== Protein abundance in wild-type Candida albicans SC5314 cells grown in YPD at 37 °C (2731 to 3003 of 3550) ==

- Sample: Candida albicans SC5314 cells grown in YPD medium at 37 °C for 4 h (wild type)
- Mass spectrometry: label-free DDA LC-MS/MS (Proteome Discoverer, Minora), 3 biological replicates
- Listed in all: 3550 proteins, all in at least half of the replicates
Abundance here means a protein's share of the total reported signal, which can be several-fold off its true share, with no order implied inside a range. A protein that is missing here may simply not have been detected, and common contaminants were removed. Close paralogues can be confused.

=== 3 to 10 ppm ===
ATPase expression protein 2, mitochondrial (AEP2); Afp99p (AGT1); Altered inheritance of mitochondria protein 36, mitochondrial (AIM36); Agglutinin-like protein 1 (ALS1); Uncharacterized protein (APD1); AP-2 complex subunit alpha (APL3); Activator of stress genes protein 1 (ASG1); DASH complex subunit ASK1 (ASK1); Iron-sulfur clusters transporter ATM1, mitochondrial (ATM1); Mitochondrial inner membrane protease ATP23 (ATP23); ATPase synthesis protein 25, mitochondrial (ATP25); Trafficking protein particle complex subunit BET3 (BET3); Protein BIG1 (BIG1).
GTPase activating protein BUD2 (BUD2); Bud21p (BUD21); FAS1 domain-containing protein CaO19.3004 (CAALFM_C103120WA); DUF4112 domain-containing protein (CAALFM_C103150CA); Uncharacterized protein (CAALFM_C106640CA); Uncharacterized protein (CAALFM_C107920WA); Mitochondrial protein PET191 (CAALFM_C300620CA); Uncharacterized protein (CAALFM_C403960WA); Sm protein F (CAALFM_C503110CA); Uncharacterized protein (CAALFM_C600680CA); Uncharacterized protein (CAALFM_CR04750WA); Uncharacterized protein (CaJ7_0126); Ribonuclease (CaJ7_0183).
Uncharacterized protein (CaO19.10502); Phosphatidylglycerol phospholipase (CaO19.10987); ER membrane protein complex subunit 5 (CaO19.11214); Rrn9 domain-containing protein (CaO19.11302); 2-aminoadipate transaminase (CaO19.1180); Uncharacterized protein (CaO19.11906); NAD(P)-binding protein (CaO19.11996); Sidoreflexin (CaO19.12274); SelT/selW/selH selenoprotein domain-containing protein (CaO19.1276); C2 domain-containing protein (CaO19.13433); Uncharacterized protein (CaO19.13766); Mannan endo-1,6-alpha-mannosidase (CaO19.1632); Uncharacterized protein (CaO19.175).
Uncharacterized protein (CaO19.194); Uncharacterized protein (CaO19.2037); Regulator of Ty1 transposition protein 10 (CaO19.2143); Ribosome biosynthesis protein (CaO19.2167); Ribosome biosynthesis protein (CaO19.2367); Uncharacterized protein (CaO19.2452); Elongator subunit (CaO19.2631); D-aminoacyl-tRNA deacylase (CaO19.297); Cnn_1N domain-containing protein (CaO19.3100); Glutaredoxin-like protein (CaO19.319); Mitochondrial 18 kDa protein (CaO19.3516); 4HBT domain-containing protein (CaO19.3548); PAPA-1 domain-containing protein (CaO19.3604).
Uncharacterized protein (CaO19.3970); PlsC domain-containing protein (CaO19.4066); CaO19.4166; Aldo_ket_red domain-containing protein (CaO19.4476); Uncharacterized protein (CaO19.4553); SnoaL-like domain-containing protein (CaO19.4570); Uncharacterized protein (CaO19.4730); J domain-containing protein (CaO19.4787); DUF221-domain-containing protein (CaO19.4805); OBG-type G domain-containing protein (CaO19.4846); Fe2OG dioxygenase domain-containing protein (CaO19.541); SNAP receptor (CaO19.5539); Uncharacterized protein (CaO19.5555).
Uncharacterized protein (CaO19.5578); Autophagy-related protein 28 (CaO19.5935); Uncharacterized protein (CaO19.6137); Protein DSF2 (CaO19.6268); VPS4-associated protein 1 (CaO19.6286); Protein bir1 (CaO19.643); Uncharacterized protein (CaO19.6448); PHD-type domain-containing protein (CaO19.6506); Uncharacterized protein (CaO19.6579); Transcription elongation factor 1 homolog (CaO19.6623); DUF2470 domain-containing protein (CaO19.6627); Putative serine/threonine protein kinase (CaO19.6980); MEMO1 family protein (CaO19.7210).
Aldo_ket_red domain-containing protein (CaO19.7260); SAM complex subunit (CaO19.7267); YMC020W-like alpha/beta hydrolase domain-containing protein (CaO19.7403); Aminopeptidase (CaO19.7987); Putative metalloreductase (CaO19.867); Putative RNA methyltransferase (CaO19.8880); Uncharacterized protein (CaO19.9103); Uncharacterized protein (CaO19.951); 26S proteasome regulatory subunit (CaO19.9837); Uncharacterized protein (CaO19.998); Assembly factor CBP4 (CBP4); Cell division control protein 42 homolog (CDC42); dTMP kinase (CDC8).
Putative flavin adenine dinucleotide transporter (CFP2); Cleavage and polyadenylation specificity factor subunit 2 (CFT2); G2/mitotic-specific cyclin-4 (CLB4); Conserved oligomeric Golgi complex subunit 5 (COG5); PCI domain-containing protein (CSN2); Pre-mRNA-splicing factor CWC24 (CWC24); AB hydrolase-1 domain-containing protein (CYS1); Allantoinase (DAL1); Allantoicase (DAL2); ATP-dependent RNA helicase DBP7 (DBP7); ATP-dependent RNA helicase DBP8 (DBP8); Dcg1p (DCG1); Sphingolipid delta(4)-desaturase (DES1).
Histone-lysine N-methyltransferase, H3 lysine-79 specific (DOT1); Dot6p (DOT6); DNA polymerase II subunit 2 (DPB2); Phosphomevalonate kinase (ERG8); Rad60-SLD domain-containing protein (ESC2); Faa2-1p (FAA2-1); Major facilitator superfamily multidrug transporter FLU1 (FLU1); Uncharacterized protein (FMP10); Amino-acid permease GAP1 (GAP1); Histone acetyltransferase GCN5 (GCN5); Amino acid transporter (GNP1); Grp1p (GRP1); Uncharacterized protein (GTS1).
Uncharacterized protein (HDA2); Hgt8p (HGT8); Bis(5'-adenosyl)-triphosphatase (HNT2); 3-hydroxyisobutyrate dehydrogenase (HPD1); HECT-type E3 ubiquitin transferase (HUL5); Uncharacterized protein (HWH4); Chromatin-remodeling ATPase INO80 (INO80); Inositol-pentakisphosphate 2-kinase (IPK1); Ist1p (IST1); WD repeat-containing protein JIP5 (JIP5); Sphingosine N-acyltransferase (LAG1); U2 small nuclear ribonucleoprotein A' (LEA1); 60S ribosomal subunit assembly/export protein LOC1 (LOC1).
Uncharacterized protein (LPF20); L domain-like protein (LPF39); Vacuolar protein sorting-associated protein 54 (LUV1); Uncharacterized protein (MAK10); Mak32p (MAK32); Transcription factor (MBP1); Mcu1p (MCU1); Mediator of RNA polymerase II transcription subunit 11 (MED11); Mediator of RNA polymerase II transcription subunit 4 (MED4); Mediator of RNA polymerase II transcription subunit 8 (MED8); Morphogenetic regulator of filamentous growth protein 1 (MFG1); Dynamin-related GTPase (MGM1); Mitochondrial genome maintenance protein MGM101 (MGM101).
Uncharacterized protein (MMT1); Alpha-1,2-mannosyltransferase MNN22 (MNN22); Mon2p (MON2); ATP-dependent RNA helicase MRH4, mitochondrial (MRH4); Methylthioribose-1-phosphate isomerase (MRI1); Fe(2+) transporter (MRS3); MIND complex subunit (MTW1); NADH-ubiquinone oxidoreductase chain 3 (NAD3); Uncharacterized protein (NMD2); Nonsense-mediated decay protein 4 (NMD4); Nop13p (NOP13); Probable kinetochore protein NUF2 (NUF2); Initiation-specific alpha-1,6-mannosyltransferase (OCH1).
Phosphatidyl-N-methylethanolamine N-methyltransferase (OPI3); 8-oxo-dGTP diphosphatase (PCD1); Uncharacterized protein (PET8); 4-nitrophenylphosphatase (PHO131); Chromatin modification-related protein (PHO23); Pho81p (PHO81); Lysophospholipase (PLB5); Calcium-transporting ATPase (PMC1); DNA polymerase epsilon catalytic subunit (POL2); Serine/threonine protein kinase (PRR1); Type 2C protein phosphatase (PTC1); Serine/threonine-protein kinase RAD53 (RAD53); Decapping nuclease RAI1 (RAI1).
Protein farnesyltransferase subunit beta (RAM1); Respiratory supercomplex factor 1, mitochondrial (RCF1); Respiratory growth induced protein 1 (RGI1); Beta-mannosyltransferase 2 (RHD1); GTP cyclohydrolase II (RIB1); Protein kinase (RIM15); pH-response regulator protein palF/RIM8 (RIM8); Ribosome biogenesis protein RLP24 (RLP24); DUF155 domain-containing protein (RMD1); Mitochondrial 54S ribosomal protein RML2 (RML2); Rod1p (ROD1); DNA-directed RNA polymerase III subunit RPC6 (RPC34); Histone chaperone RTT106 (RTT106).
Dolichol kinase (SEC59); Uncharacterized protein (SFH1); High osmolarity signaling protein SHO1 (SHO1); SHR3; Sorting nexin-41 (SNX41); Sog2p (SOG2); ESCRT-I subunit protein (SRN2); Covalently-linked cell wall protein 14 (SSR1); SWR1-complex protein 5 (SWC5); SBF complex DNA-binding subunit (SWI4); TAO3; TFIIH/NER complex subunit (TFB1); AB hydrolase-1 domain-containing protein (TGL1).
Trimethylguanosine synthase (TGS1); Mitochondrial import inner membrane translocase subunit TIM17 (TIM17); Mitochondrial import inner membrane translocase subunit TIM54 (TIM54); t-SNARE coiled-coil homology domain-containing protein (TLG1); TPK3; Putative tRNA (cytidine(32)/guanosine(34)-2'-O)-methyltransferase (TRM7); Tsr2p (TSR2); Ubiquitin-conjugating enzyme E2 2 (UBC2); Ubiquitin carboxyl-terminal hydrolase (UBP3); Ubiquitin carboxyl-terminal hydrolase (UCT99); Uracil-DNA glycosylase (UNG1); Uncharacterized protein (UTP30); Van1p (VAN1).
Vacuolar protein sorting-associated protein 28 (VPS28); Protein AF-9 homolog (YAF9); Topoisomerase 1-associated factor 1 (YBL053); Endoplasmic reticulum transmembrane protein (YET1).

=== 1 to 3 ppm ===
Anp1p (ANP1); MHD domain-containing protein (APM3); Autophagy-related protein 13 (ATG13); Putative dehydrogenase (BDH1); Bni4p (BNI4); NADH dehydrogenase [ubiquinone] 1 beta subcomplex subunit 7 (CAALFM_C105190CA); Inositol phosphorylceramide synthase regulatory subunit KEI1 (CAALFM_C110960WA); Patatin-like phospholipase domain-containing protein CaO19.1504 (CAALFM_C201920CA); Antitoxin (CAALFM_C206630CA).
Putative tRNA acetyltransferase (CaJ7_0456); ATPase expression protein 1 (CaO19.102); TPR_REGION domain-containing protein (CaO19.10782); Serine/threonine protein kinase (CaO19.11321); Putative methyltransferase (CaO19.12032); Uncharacterized protein (CaO19.1592); Regulator of phospholipase D SRF1 (CaO19.1675); Diphthamide synthase (CaO19.2191); Uncharacterized protein (CaO19.2459).
NADH dehydrogenase (Ubiquinone) complex I, assembly factor 6 (CaO19.2500); Npa1 domain-containing protein (CaO19.2778); Uncharacterized protein (CaO19.3352); tRNA 4-demethylwyosine synthase (AdoMet-dependent) (CaO19.3470); CWF19-like protein DRN1 (CaO19.3666); Uncharacterized protein (CaO19.3872); Uncharacterized protein (CaO19.4117); Nucleotide diphosphatase/phosphodiesterase (CaO19.4409); Spc7 domain-containing protein (CaO19.4557).
TRAMP complex RNA-binding subunit (CaO19.4844); Rav1p_C domain-containing protein (CaO19.5395); Uncharacterized protein (CaO19.5572); DUF2423 domain-containing protein (CaO19.5905); Sec39 domain-containing protein (CaO19.6134); Uncharacterized protein (CaO19.6194); Uncharacterized protein (CaO19.6838); Putative ATP-dependent kinase (CaO19.7345); GPI ethanolamine phosphate transferase 3 (CaO19.832).
Calcium-channel protein CCH1 (CCH1); Mitochondrial 15S rRNA processing factor CCM1 (CCM1); Ras family guanine nucleotide exchange factor (CDC25); Component of oligomeric Golgi complex 8 (COG8); Cyclin-dependent serine/threonine protein kinase (CTK1); CID domain-containing protein (CTK3); DASH complex subunit DAD1 (DAD1); J domain-containing protein (ERJ5); Glycerophosphocholine phosphodiesterase GDE1 (GDE1).
Golgi to ER traffic protein 1 (GET1); GPI-anchor transamidase (GPI8); 1-(5-phosphoribosyl)-5-[(5-phosphoribosylamino)methylideneamino] imidazole-4-carboxamide isomerase (HIS6); Ino4p (INO4); Transcription factor IRO1 (IRO1); Cysteine proteinase 1, mitochondrial (LAP3); Pds5p (PDS5); U4/U6-U5 snRNP complex subunit (PRP31); Transcription factor IIIA (PZF1).
DNA-directed RNA polymerase subunit (RPA12); RVS161-like protein RVS162 (RVS162); SAC2; Serine/threonine protein kinase (SAT4); Polyubiquitin-binding protein (UFD1); Vps51p (VPS51); Ferroxidase (YFH1).